== Pik3r4 Phosphoinositide 3-kinase regulatory subunit 4, Rattus norvegicus ==

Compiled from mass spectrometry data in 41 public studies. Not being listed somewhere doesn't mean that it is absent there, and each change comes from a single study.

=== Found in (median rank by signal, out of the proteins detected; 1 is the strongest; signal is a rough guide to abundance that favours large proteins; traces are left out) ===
lateral septum [no. 1000 of 3800 (1 study)]
hippocampus [no. 1400 of 5600 (5 studies, 1300 to 3500)]
INS-1E cells [no. 2100 of 10000 (1 study)]
medial prefrontal cortex [no. 1400 of 4500 (1 study)]
neurointermediate lobe of pituitary [no. 1900 of 7400 (2 studies, 1900 to 2000)]
frontal cortex [no. 1800 of 5800 (2 studies, 960 to 2700)]
prostate [no. 1600 of 3900 (1 study)]
bone marrow mesenchymal stromal cells [no. 2500 of 7300 (1 study)]
heart primordium [no. 2600 of 7200 (1 study)]
PC12 cells [no. 1800 of 2900 (2 studies, 1100 to 2500)]
kidney [no. 3000 of 7600 (2 studies, 2800 to 3200)]
medial amygdala [no. 2300 of 4500 (1 study)]
spinal cord [no. 2700 of 6200 (3 studies, 2000 to 3600)]
Sertoli cells [no. 2300 of 4400 (1 study)]
liver [no. 2200 of 3500 (5 studies, 1400 to 2300)]
nucleus accumbens [no. 2800 of 5900 (2 studies, 1800 to 3800)]
primitive heart tube [no. 3100 of 7100 (1 study)]
spermatocytes [no. 2500 of 4300 (1 study)]
cerebellar white matter [no. 2700 of 4900 (1 study)]
spermatids [no. 2500 of 4200 (1 study)]
cultured neuronal cells [no. 3100 of 6300 (1 study)]
cerebellum molecular layer [no. 2800 of 5100 (1 study)]
heart [no. 3200 of 6700 (1 study)]
trigeminal ganglion [no. 2700 of 4800 (1 study)]
lung [no. 3500 of 7600 (2 studies, 3500 to 3600)]
NR8383 cells [no. 3300 of 6000 (1 study)]
right atrium [no. 3400 of 5700 (1 study)]
left atrium [no. 3400 of 5600 (1 study)]
left ventricle [no. 3600 of 5400 (1 study)]
right ventricle [no. 3600 of 5300 (1 study)]
cardiomyocytes [no. 3700 of 5500 (1 study)]
glomerulus [no. 4200 of 6200 (1 study)]

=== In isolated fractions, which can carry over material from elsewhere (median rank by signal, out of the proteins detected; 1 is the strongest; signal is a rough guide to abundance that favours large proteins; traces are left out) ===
brain, synaptic vesicles [no. 440 of 3200 (1 study)]
frontal cortex, synaptosomes [no. 960 of 6700 (1 study)]
INS-1E cells, cytoplasm [no. 1500 of 6800 (1 study)]
INS-1E cells, membranes [no. 2000 of 9300 (1 study)]

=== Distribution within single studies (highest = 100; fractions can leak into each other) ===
fractions of INS-1E cells: cytoplasm 100, whole 60, membranes 60, nucleus 29

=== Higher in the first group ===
7-day myotubes vs undifferentiated myoblasts, in membrane-enriched fraction of rat L6 myoblast cell line differentiated into myotubes: 1.5x (n=3)

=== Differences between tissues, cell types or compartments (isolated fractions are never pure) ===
synaptic vesicle fraction vs synaptosome fraction, in Rattus norvegicus brain: 7x higher (n=3)
nucleus vs total lysate, in Rattus norvegicus INS-1E cells: 2.2x lower (n=3)